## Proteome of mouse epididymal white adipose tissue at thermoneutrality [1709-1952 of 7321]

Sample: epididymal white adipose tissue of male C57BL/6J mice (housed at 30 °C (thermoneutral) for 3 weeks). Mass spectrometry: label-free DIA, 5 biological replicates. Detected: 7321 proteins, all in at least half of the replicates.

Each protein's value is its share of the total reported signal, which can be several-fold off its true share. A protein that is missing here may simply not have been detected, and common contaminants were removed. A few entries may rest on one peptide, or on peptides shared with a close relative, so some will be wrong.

• Ilf2 [Q9CXY6]  61 ppm
• Ndufb9 [Q9CQJ8]  61 ppm
• Ubap2l [Q80X50]  61 ppm
• Scarb2 [O35114]  61 ppm
• Itm2b [O89051]  61 ppm
• Pecam1 [Q08481]  61 ppm
• Ccdc22 [Q9JIG7]  61 ppm
• Folr2 [Q05685]  61 ppm
• Ndufab1 [Q9CR21]  61 ppm
• Aldh5a1 [Q8BWF0]  61 ppm
• Arrb1 [Q8BWG8]  61 ppm
• Mtx1 [P47802]  61 ppm
• Lamtor3 [O88653]  61 ppm
• Cops3 [O88543]  61 ppm
• Lin7c/Lin7a [O88952]  60 ppm
• Nans [Q99J77]  60 ppm
• Adi1 [Q99JT9]  60 ppm
• Akr7a2 [Q8CG76]  60 ppm
• Vma21 [Q78T54]  60 ppm
• Rock2 [P70336]  60 ppm
• Vta1 [Q9CR26]  60 ppm
• Dnajb11 [Q99KV1]  60 ppm
• Mmgt1 [Q8K273]  60 ppm
• Khsrp/Fubp1 [Q3U0V1]  60 ppm
• Atg7 [Q9D906]  60 ppm
• Rragd/Rragc [Q7TT45]  60 ppm
• Atl2 [Q6PA06]  59 ppm
• Abhd16a [Q9Z1Q2]  59 ppm
• Tmx1 [Q8VBT0]  59 ppm
• Hdac1/Hdac2 [O09106]  59 ppm
• Hmgn2 [P09602]  59 ppm
• Hcls1 [P49710]  59 ppm
• Nup93 [Q8BJ71]  59 ppm
• Gamt [O35969]  59 ppm
• Vkorc1 [Q9CRC0]  59 ppm
• Eif3e [P60229]  59 ppm
• Syne3 [Q4FZC9]  59 ppm
• Pxmp2 [P42925]  59 ppm
• Map2k1 [P31938]  59 ppm
• Tmem33 [Q9CR67]  59 ppm
• Cst3 [P21460]  59 ppm
• Mien1 [Q9CQ86]  59 ppm
• Cd68 [P31996]  58 ppm
• Cyp2f2 [P33267]  58 ppm
• Gale [Q8R059]  58 ppm
• Cops7a [Q9CZ04]  58 ppm
• Ano10 [Q8BH79]  58 ppm
• Dis3 [Q9CSH3]  58 ppm
• Cdo1 [P60334]  58 ppm
• Q8WUR0 – Protein C19orf12 homolog  58 ppm
• Aldh3a2 [P47740]  58 ppm
• Cd14 [P10810]  58 ppm
• Krt7 [Q9DCV7]  58 ppm
• Tmbim6 [Q9D2C7]  58 ppm
• Cbr4 [Q91VT4]  58 ppm
• Prpf19 [Q99KP6]  58 ppm
• Tm9sf2 [P58021]  58 ppm
• Ap1g1 [P22892]  58 ppm
• Rap1b [Q99JI6]  58 ppm
• Clec10a [P49300]  58 ppm
• Snx1 [Q9WV80]  58 ppm
• Fuca1 [Q99LJ1]  58 ppm
• Tbcb [Q9D1E6]  58 ppm
• Dnajc3 [Q91YW3]  58 ppm
• Mdp1 [Q9D967]  58 ppm
• Atp6v0d1 [P51863]  58 ppm
• Slc39a7 [Q31125]  58 ppm
• Cops8 [Q8VBV7]  58 ppm
• Tkfc [Q8VC30]  58 ppm
• Gfus [P23591]  58 ppm
• Snx9 [Q91VH2]  58 ppm
• Pfdn6 [Q03958]  58 ppm
• Lrpprc [Q6PB66]  58 ppm
• Cpped1 [Q8BFS6]  57 ppm
• Tmx2 [Q9D710]  57 ppm
• Hgs [Q99LI8]  57 ppm
• Gbp1/Gbp2 [Q01514]  57 ppm
• Mapk14 [P47811]  57 ppm
• Mfap2 [P55002]  57 ppm
• Ltbp4 [Q8K4G1]  57 ppm
• Rars1 [Q9D0I9]  57 ppm
• Mcts1 [Q9DB27]  57 ppm
• Eif4b [Q8BGD9]  57 ppm
• Cers2 [Q924Z4]  57 ppm
• Cyfip2/Cyfip1 [Q5SQX6]  57 ppm
• Man2b1 [O09159]  57 ppm
• Mogat1 [Q91ZV4]  57 ppm
• Ipo7 [Q9EPL8]  57 ppm
• Znf207 [Q9JMD0]  57 ppm
• Vps13a/Vps13c [Q5H8C4]  57 ppm
• Psmd7 [P26516]  57 ppm
• Naa15 [Q80UM3]  57 ppm
• Acp6 [Q8BP40]  57 ppm
• Scamp3 [O35609]  57 ppm
• Mmd [Q9CQY7]  57 ppm
• P01675 – Ig kappa chain V-VI region XRPC 44  56 ppm
• Vasp [P70460]  56 ppm
• Sec16a [E9QAT4]  56 ppm
• Podxl [Q9R0M4]  56 ppm
• Lsp1 [P19973]  56 ppm
• Rps27l [Q6ZWY3]  56 ppm
• Memo1 [Q91VH6]  56 ppm
• Pcmt1 [P23506]  56 ppm
• Gypc [Q78HU7]  56 ppm
• Pef1 [Q8BFY6]  56 ppm
• Atg3 [Q9CPX6]  56 ppm
• Psmb10 [O35955]  56 ppm
• Rbx1 [P62878]  56 ppm
• Zmpste24 [Q80W54]  56 ppm
• Vwa8 [Q8CC88]  56 ppm
• Kars1 [Q99MN1]  56 ppm
• Mrpl12 [Q9DB15]  56 ppm
• Synj2bp [Q9D6K5]  56 ppm
• Nln [Q91YP2]  56 ppm
• Tars2 [Q3UQ84]  56 ppm
• Mtx2 [O88441]  56 ppm
• Ddx3x [Q62167]  55 ppm
• Sephs2 [P97364]  55 ppm
• Gclc [P97494]  55 ppm
• Cluh [Q5SW19]  55 ppm
• Lrba [Q9ESE1]  55 ppm
• Arl8a/Arl8b [Q8VEH3]  55 ppm
• Tom1l2 [Q5SRX1]  55 ppm
• Hp1bp3 [Q3TEA8]  55 ppm
• Spcs1 [Q9D958]  55 ppm
• Tmem138 [Q9D6G5]  55 ppm
• Cmpk2 [Q3U5Q7]  55 ppm
• Lrrc57 [Q9D1G5]  55 ppm
• Stxbp3 [Q60770]  55 ppm
• Abcd3 [P55096]  55 ppm
• Hpd [P49429]  55 ppm
• Abhd15 [Q5F2F2]  55 ppm
• Rpl29 [P47915]  55 ppm
• Aprt [P08030]  55 ppm
• Serpina10 [Q8R121]  55 ppm
• Cacybp [Q9CXW3]  54 ppm
• Serpina3c [P29621]  54 ppm
• Chchd6 [Q91VN4]  54 ppm
• S100a16 [Q9D708]  54 ppm
• Stim1 [P70302]  54 ppm
• Cad [B2RQC6]  54 ppm
• Eif3g [Q9Z1D1]  54 ppm
• Sun1 [Q9D666]  54 ppm
• Gaa [P70699]  54 ppm
• Ugt1a6 [Q64435]  54 ppm
• Ppm1b [P36993]  54 ppm
• Ndufa5 [Q9CPP6]  54 ppm
• Qars1 [Q8BML9]  54 ppm
• Dhrs11 [Q3U0B3]  54 ppm
• Hint3 [Q9CPS6]  54 ppm
• Isyna1 [Q9JHU9]  54 ppm
• Tmpo [Q61029]  54 ppm
• Mfn2 [Q80U63]  54 ppm
• Dmd [P11531]  54 ppm
• Aspa [Q8R3P0]  54 ppm
• Rpl24 [Q8BP67]  53 ppm
• Galk2 [Q68FH4]  53 ppm
• Dpysl3 [Q62188]  53 ppm
• Itih3 [Q61704]  53 ppm
• H3c1/H3c2 [P68433]  53 ppm
• Napg [Q9CWZ7]  53 ppm
• Pitrm1 [Q8K411]  53 ppm
• Ndufa7 [Q9Z1P6]  53 ppm
• Sec23ip [Q6NZC7]  53 ppm
• Ldhd [Q7TNG8]  53 ppm
• Snta1/Sntb2/Sntb1 [Q61234]  53 ppm
• C8g [Q8VCG4]  53 ppm
• Acot7 [Q91V12]  53 ppm
• Arl1 [P61211]  53 ppm
• Hcfc1 [Q61191]  53 ppm
• Q8VE95 – UPF0598 protein C8orf82 homolog  53 ppm
• Dglucy [Q8BH86]  53 ppm
• Smoc1 [Q8BLY1]  53 ppm
• Abat [P61922]  52 ppm
• Vps36 [Q91XD6]  52 ppm
• L3hypdh [Q9CXA2]  52 ppm
• Tm9sf3 [Q9ET30]  52 ppm
• Masp2 [Q91WP0]  52 ppm
• Pygm [Q9WUB3]  52 ppm
• Gsr [P47791]  52 ppm
• Cd163 [Q2VLH6]  52 ppm
• Atp11c [Q9QZW0]  52 ppm
• Pgm2 [Q7TSV4]  52 ppm
• Copz2 [Q9JHH9]  52 ppm
• Sh3gl1 [Q62419]  52 ppm
• Ubqln2 [Q9QZM0]  52 ppm
• Pex3 [Q9QXY9]  52 ppm
• Got1 [P05201]  52 ppm
• C8b [Q8BH35]  52 ppm
• Lonp1 [Q8CGK3]  52 ppm
• Pfdn1 [Q9CWM4]  52 ppm
• Mup20 [Q5FW60]  52 ppm
• H2ac21 [Q64522]  52 ppm
• Ctps2 [P70303]  52 ppm
• Skic8 [Q9ERF3]  52 ppm
• Necap2 [Q9D1J1]  52 ppm
• Ptrh2 [Q8R2Y8]  51 ppm
• Dguok [Q9QX60]  51 ppm
• Podn [Q7TQ62]  51 ppm
• Gmps [Q3THK7]  51 ppm
• Dennd4b [Q3U1Y4]  51 ppm
• Emc8 [O70378]  51 ppm
• Pltp [P55065]  51 ppm
• Lzic [Q8K3C3]  51 ppm
• Sugt1 [Q9CX34]  51 ppm
• Sorbs3 [Q9R1Z8]  51 ppm
• C8a [Q8K182]  51 ppm
• Commd2 [Q8BXC6]  51 ppm
• Glb1 [P23780]  51 ppm
• Pitpnb [P53811]  51 ppm
• Tars1 [Q9D0R2]  51 ppm
• Dr1 [Q91WV0]  51 ppm
• Ttll12 [Q3UDE2]  51 ppm
• Inpp1 [P49442]  51 ppm
• Rpia [P47968]  51 ppm
• Snap91/Picalm [Q61548]  51 ppm
• Atp6v1h [Q8BVE3]  51 ppm
• Strap [Q9Z1Z2]  51 ppm
• Rbbp9 [O88851]  51 ppm
• Aox1 [O54754]  51 ppm
• Farsb [Q9WUA2]  51 ppm
• Upf1 [Q9EPU0]  51 ppm
• Folh1/Naalad2 [O35409]  51 ppm
• Capn1 [O35350]  51 ppm
• Stx8 [O88983]  51 ppm
• Tmlhe [Q91ZE0]  51 ppm
• Ap3d1 [O54774]  51 ppm
• Faf2 [Q3TDN2]  51 ppm
• Clip2 [Q9Z0H8]  50 ppm
• Hspa13 [Q8BM72]  50 ppm
• Tm9sf4 [Q8BH24]  50 ppm
• Wbp2 [P97765]  50 ppm
• Acss3 [Q14DH7]  50 ppm
• Sdr39u1 [Q5M8N4]  50 ppm
• Ola1 [Q9CZ30]  50 ppm
• Vps26b [Q8C0E2]  50 ppm
• Uba2 [Q9Z1F9]  50 ppm
• Psph [Q99LS3]  50 ppm
• Sts [P50427]  50 ppm
• Cdv3 [Q4VAA2]  50 ppm
• Slc16a10 [Q3U9N9]  50 ppm
• Actr3b/Actr3 [Q641P0]  50 ppm
• Hydin [Q80W93]  50 ppm
• F11r [O88792]  50 ppm